## Small molecules in golden flaxseed (Linum usitatissimum) by LC-MS/MS

Whole golden flaxseed was extracted with ethanol and analysed by reversed-phase liquid chromatography with tandem mass spectrometry in positive ion mode. Compounds were named by matching fragment spectra against public spectral libraries, so many seed constituents are missed.

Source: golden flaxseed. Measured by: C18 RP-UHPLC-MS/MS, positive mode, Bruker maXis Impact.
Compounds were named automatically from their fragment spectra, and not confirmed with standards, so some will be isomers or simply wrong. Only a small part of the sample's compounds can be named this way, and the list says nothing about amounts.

  12-Hydroxyjasmonic acid
  Glycerophosphocholine
  Phenylalanine
  Tryptophan
  Tyrosine

Glycerophosphocholine is a breakdown product of phosphatidylcholine membrane lipids, and 12-hydroxyjasmonic acid is a metabolite of the plant hormone jasmonic acid. The lignans for which flaxseed is best known, such as secoisolariciresinol diglucoside, are not among the library-matched names.